Title: Library-matched metabolites in blood plasma of HIV-negative adults

Blood plasma was collected from adults who are HIV-negative and have never been diagnosed with major depression, as a control group in a study of people with HIV. The samples were analysed by untargeted reversed-phase liquid chromatography with tandem mass spectrometry in positive ion mode. Compounds were named by matching their fragment spectra to reference libraries.

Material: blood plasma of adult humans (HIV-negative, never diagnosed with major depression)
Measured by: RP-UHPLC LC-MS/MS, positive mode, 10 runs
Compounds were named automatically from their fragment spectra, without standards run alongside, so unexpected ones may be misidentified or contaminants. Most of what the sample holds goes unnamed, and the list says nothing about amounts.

compound	runs seen in
Tryptophan	10/10
Tyrosine	10/10
Uric acid	10/10
Kynurenine	4/10
Glycerophosphocholine	3/10
Glycocholic acid	2/10

The list holds the aromatic amino acids tryptophan and tyrosine together with kynurenine, the first stable product of tryptophan breakdown, and uric acid, the end product of purine breakdown in humans. Glycocholic acid is a glycine-conjugated bile acid that normally circulates in plasma at low levels.